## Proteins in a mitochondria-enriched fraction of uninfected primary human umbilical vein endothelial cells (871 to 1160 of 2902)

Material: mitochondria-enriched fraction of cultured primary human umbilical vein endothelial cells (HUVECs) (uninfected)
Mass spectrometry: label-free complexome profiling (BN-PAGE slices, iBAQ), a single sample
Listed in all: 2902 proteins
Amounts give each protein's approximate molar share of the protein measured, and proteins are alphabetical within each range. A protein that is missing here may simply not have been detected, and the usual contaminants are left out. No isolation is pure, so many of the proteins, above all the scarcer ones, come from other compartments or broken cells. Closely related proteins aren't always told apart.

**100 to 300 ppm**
ABCB10: usual location: mitochondrion; AGPAT5: usual location: endoplasmic reticulum and nucleus; ALDH1A1: usual location: cytoplasm and cytosol; AP2S1: usual location: cell membrane and membrane; ATP1B1: usual location: cell membrane and apical cell membrane; ATP6AP2: usual location: endoplasmic reticulum and lysosome; CBX3: usual location: nucleus; CCDC47: usual location: endoplasmic reticulum and rough endoplasmic reticulum membrane; CERS2: usual location: endoplasmic reticulum; CNRIP1; CPNE3: usual location: nucleus and cytoplasm; CYB5R1: usual location: membrane; DCTN2: usual location: cytoplasm and cytoskeleton; DHODH: usual location: mitochondrion; DIABLO: usual location: mitochondrion and cytoplasm; ECI2: usual location: mitochondrion and peroxisome; EHD2: usual location: cell membrane and membrane; EIF1AX/EIF1AY: usual location: cytoplasm; EIF3A: usual location: cytoplasm; ERAP1: usual location: endoplasmic reticulum; ERGIC3: usual location: endoplasmic reticulum and Golgi; FAHD1: usual location: mitochondrion and cytoplasm; FDFT1: usual location: endoplasmic reticulum; FKBP8: usual location: mitochondrion; FLNC: usual location: cytoplasm and membrane; GATC: usual location: mitochondrion; HCCS: usual location: mitochondrion and membrane; HDHD5; HNRNPF: usual location: nucleus and nucleoplasm; IGF2BP2: usual location: nucleus and cytoplasm.
JUP: usual location: cell junction and adherens junction; LAMB1: usual location: secreted and extracellular space; LPCAT1: usual location: endoplasmic reticulum and Golgi; LSS: usual location: endoplasmic reticulum; MRPL16: usual location: mitochondrion; MRPL21: usual location: mitochondrion; MRPL38: usual location: mitochondrion; MRPL57: usual location: mitochondrion; MRPL58: usual location: mitochondrion; MRPS23: usual location: mitochondrion; NAP1L4: usual location: nucleus and cytoplasm; NDUFS8: usual location: mitochondrion; NPTN: usual location: cell membrane and postsynaptic density; NRP1: usual location: secreted and mitochondrion; NSF: usual location: cytoplasm; NUDT21: usual location: nucleus and cytoplasm; P4HA1: usual location: endoplasmic reticulum; PAM16: usual location: mitochondrion; PEX11B: usual location: peroxisome; PLXND1: usual location: cell membrane and cell projection; POLDIP2: usual location: mitochondrion and nucleus; RANBP1; S100A13: usual location: cytoplasm and secreted; SCAMP3: usual location: membrane; SLC25A20: usual location: mitochondrion; SLC29A1: usual location: basolateral cell membrane and apical cell membrane; SNRPD2: usual location: cytoplasm and cytosol; SPARC: usual location: secreted and extracellular space; STARD3NL: usual location: late endosome membrane; TARDBP: usual location: nucleus and cytoplasm.
TBCA: usual location: cytoplasm and cytoskeleton; TPD52L2; TRAM1: usual location: endoplasmic reticulum; TRMT10C: usual location: mitochondrion; TXNRD2: usual location: mitochondrion; UGDH.

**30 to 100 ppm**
ABCB7: usual location: mitochondrion; ABCC1: usual location: cell membrane and basolateral cell membrane; ACAA1: usual location: peroxisome; ACE: usual location: cell membrane and cytoplasm; ACSL3: usual location: mitochondrion and peroxisome; ADAM10: usual location: cell membrane and Golgi; ALDH4A1: usual location: mitochondrion; ANO10: usual location: cell membrane; ANP32E: usual location: cytoplasm and nucleus; AP1B1: usual location: Golgi and cytoplasmic vesicle; APEX1: usual location: nucleus and nucleolus; APOO: usual location: mitochondrion and secreted; ARF5: usual location: Golgi and cytoplasm; ATIC: usual location: cytoplasm and cytosol; ATP6AP1: usual location: endoplasmic reticulum and cytoplasmic vesicle; ATP6V1A: usual location: cytoplasm and cytosol; BTF3: usual location: cytoplasm and nucleus; BUB3: usual location: nucleus and chromosome; BZW2: usual location: cytoplasm; CAND1: usual location: cytoplasm and nucleus; CAVIN3: usual location: cytoplasm and membrane; CD58: usual location: cell membrane; CDH5: usual location: cell junction and adherens junction.
CLPTM1: usual location: membrane; CLPTM1L: usual location: endoplasmic reticulum; CLTA: usual location: cytoplasmic vesicle membrane and membrane; CMC1: usual location: mitochondrion; CMTM6: usual location: cell membrane and early endosome membrane; CNPY2: usual location: endoplasmic reticulum; COPB2: usual location: cytoplasm and cytosol; COPG1: usual location: cytoplasm and Golgi; COPS4: usual location: cytoplasm and nucleus; COPS8: usual location: cytoplasm and nucleus; COPZ1: usual location: cytoplasm and Golgi; CPOX: usual location: mitochondrion; CPT2: usual location: mitochondrion; CSE1L: usual location: cytoplasm and nucleus; CTSA: usual location: lysosome; CTTN: usual location: cytoplasm and cytoskeleton; CYSTM1: usual location: membrane; DARS1: usual location: cytoplasm and cytosol; DCXR: usual location: membrane; DDX1: usual location: nucleus and cytoplasm; DDX21: usual location: nucleus and nucleolus; DGLUCY: usual location: mitochondrion; DHRS1: usual location: endoplasmic reticulum.
DHRS4: usual location: peroxisome and nucleus; DHRS7: usual location: endoplasmic reticulum; DNAJC8: usual location: nucleus; DPYSL2: usual location: cytoplasm and cytosol; EDF1: usual location: cytoplasm and nucleus; EEF1B2; EFEMP1: usual location: secreted and extracellular space; EHD1: usual location: recycling endosome membrane and early endosome membrane; EHD4: usual location: early endosome membrane and recycling endosome membrane; EIF3B: usual location: cytoplasm and stress granule; EIF3E: usual location: cytoplasm and nucleus; EIF3I: usual location: cytoplasm; ERAP2: usual location: endoplasmic reticulum; ERH: usual location: nucleus; ESAM: usual location: cell junction and adherens junction; ESD: usual location: cytoplasm and cytoplasmic vesicle; FARSB: usual location: cytoplasm; FKBP11: usual location: membrane; FKBP1A: usual location: cytoplasm and cytosol; FKBP3: usual location: nucleus; FLOT2: usual location: cell membrane and membrane; G6PD: usual location: cytoplasm and cytosol; GALNT1: usual location: Golgi and secreted.
GBA1: usual location: lysosome; GCDH: usual location: mitochondrion; GHITM: usual location: mitochondrion; GIMAP4: usual location: cytoplasm and cytosol; GLB1: usual location: lysosome and cytoplasm; GNA13: usual location: cell membrane and melanosome; GNPAT: usual location: peroxisome; GNS: usual location: lysosome; GOLM1: usual location: Golgi; HEBP1: usual location: cytoplasm; HMGB3: usual location: nucleus and chromosome; HPCAL1/HPCA: usual location: membrane; HSDL1: usual location: mitochondrion; HSDL2: usual location: peroxisome and mitochondrion; HSPH1: usual location: cytoplasm; HTATIP2: usual location: cytoplasm; HTRA2: usual location: mitochondrion and endoplasmic reticulum; IFI16: usual location: nucleus and cytoplasm; ISOC2: usual location: cytoplasm and nucleus; KDELR2: usual location: endoplasmic reticulum and Golgi; KRT18: usual location: nucleus and cytoplasm; MANF: usual location: secreted and endoplasmic reticulum; MAPK1: usual location: cytoplasm and cytoskeleton.
MAPRE1: usual location: cytoplasm and cytoskeleton; MAT2B; MCM2: usual location: nucleus and chromosome; MIF: usual location: secreted and cytoplasm; MRPL20: usual location: mitochondrion; MRPL28: usual location: mitochondrion; MRPL4: usual location: mitochondrion; MRPL43: usual location: mitochondrion; MRPL44: usual location: mitochondrion; MRPL45: usual location: mitochondrion; MRPL46: usual location: mitochondrion; MRPL53: usual location: mitochondrion; MRPL55: usual location: mitochondrion; MRPS11: usual location: mitochondrion; MRPS14: usual location: mitochondrion; MRPS15: usual location: mitochondrion; MRPS16: usual location: mitochondrion; MRPS2: usual location: mitochondrion; MRPS26: usual location: mitochondrion; MRPS28: usual location: mitochondrion; MRPS33: usual location: mitochondrion; MRPS35: usual location: mitochondrion; MRPS6: usual location: mitochondrion.
MRPS9: usual location: mitochondrion; MTFP1: usual location: mitochondrion; MTHFD1: usual location: cytoplasm; MYO1C: usual location: cytoplasm and nucleus; NADK2: usual location: mitochondrion; NAMPT: usual location: nucleus and cytoplasm; NASP: usual location: cytoplasm and nucleus; NCSTN: usual location: membrane and cytoplasmic vesicle membrane; NDUFB11: usual location: mitochondrion; NDUFB8: usual location: mitochondrion; NDUFS7: usual location: mitochondrion; NEU1: usual location: lysosome and cell membrane; NIT2: usual location: cytoplasm; NPEPPS: usual location: cytoplasm and cytosol; NUCB2: usual location: Golgi and membrane; OPA1: usual location: mitochondrion; ORMDL3: usual location: endoplasmic reticulum; P3H3: usual location: endoplasmic reticulum; PCCA: usual location: mitochondrion; PCCB: usual location: mitochondrion; PDCD10: usual location: cytoplasm and Golgi; PDIA5: usual location: endoplasmic reticulum; PIGS: usual location: endoplasmic reticulum.
PIGU: usual location: endoplasmic reticulum; PNP: usual location: cytoplasm; PNPT1: usual location: cytoplasm and mitochondrion; POFUT1: usual location: endoplasmic reticulum; POGLUT3: usual location: endoplasmic reticulum; PON2: usual location: membrane; PPA1: usual location: cytoplasm; PPIC: usual location: cytoplasm; PPP3CA/PPP3CB: usual location: cytoplasm and cell membrane; PRKAR1A: usual location: cell membrane; PRKDC: usual location: nucleus and nucleolus; PRPF19: usual location: nucleus and nucleoplasm; PRR14L; PSMC2: usual location: cytoplasm; PSMC3: usual location: cytoplasm and nucleus; PSMC5: usual location: cytoplasm and nucleus; PSMC6: usual location: cytoplasm and nucleus; PSMD13; PSMD3; PTCD3: usual location: mitochondrion; PTGES3: usual location: cytoplasm; PTGFRN: usual location: endoplasmic reticulum and Golgi; PUS1: usual location: mitochondrion and nucleus.
PYCR2: usual location: cytoplasm and mitochondrion; RAB1A: usual location: Golgi and endoplasmic reticulum; RAB21: usual location: endoplasmic reticulum and Golgi; RBBP7: usual location: nucleus; RBM39: usual location: nucleus; RBMX/RBMXL1: usual location: nucleus; RCN2: usual location: endoplasmic reticulum; RCN3: usual location: endoplasmic reticulum; RNH1: usual location: cytoplasm and nucleus; RPL38: usual location: cytoplasm; RPS27L; RTRAF: usual location: nucleus and cytoplasm; S100A11: usual location: cytoplasm and nucleus; SACM1L: usual location: endoplasmic reticulum and Golgi; SARS2: usual location: mitochondrion; SCAMP4: usual location: membrane; SERPINB9: usual location: cytoplasm; SF3A3: usual location: nucleus; SF3B3: usual location: nucleus; SGSH: usual location: lysosome; SH3BGRL3: usual location: cytoplasm and cytosol; SLC25A32: usual location: mitochondrion; SLC52A2: usual location: cell membrane.
SNU13: usual location: nucleus and nucleolus; SNX3: usual location: early endosome and cytoplasmic vesicle; SOD1: usual location: cytoplasm and nucleus; SPR: usual location: cytoplasm; STRAP: usual location: cytoplasm and nucleus; STT3B: usual location: endoplasmic reticulum; STX12: usual location: endosome membrane and Golgi; STX4: usual location: cell membrane and cell projection; STX7: usual location: early endosome membrane; SVIP: usual location: membrane and smooth endoplasmic reticulum membrane; SWAP70: usual location: cytoplasm and cell membrane; TAPBP: usual location: endoplasmic reticulum; TCIRG1: usual location: membrane; TFAM: usual location: mitochondrion; TIMM13: usual location: mitochondrion; TIMM23: usual location: mitochondrion; TIMM9: usual location: mitochondrion; TMED4: usual location: endoplasmic reticulum; TMEM30A: usual location: membrane and cell membrane; TOR1AIP2: usual location: endoplasmic reticulum and nucleus; TPT1: usual location: cytoplasm; TRABD; TSFM: usual location: mitochondrion.
TWF1: usual location: cytoplasm and cytoskeleton; TXN: usual location: nucleus and cytoplasm; TXNDC12: usual location: endoplasmic reticulum; TXNL1: usual location: cytoplasm and nucleus; U2AF1: usual location: nucleus; UBE2I: usual location: nucleus and cytoplasm; UBE2V1: usual location: nucleus; UROD: usual location: cytoplasm and cytosol; USO1: usual location: cytoplasm and cytosol; USP14: usual location: cytoplasm and cell membrane; VAMP8: usual location: lysosome and early endosome membrane; VPS26A: usual location: cytoplasm and endosome membrane; VPS35: usual location: cytoplasm and membrane; YARS1: usual location: cytoplasm and nucleus; YBX3: usual location: cytoplasm and nucleus; YES1: usual location: cell membrane and cytoplasm; YIF1B: usual location: endoplasmic reticulum and Golgi.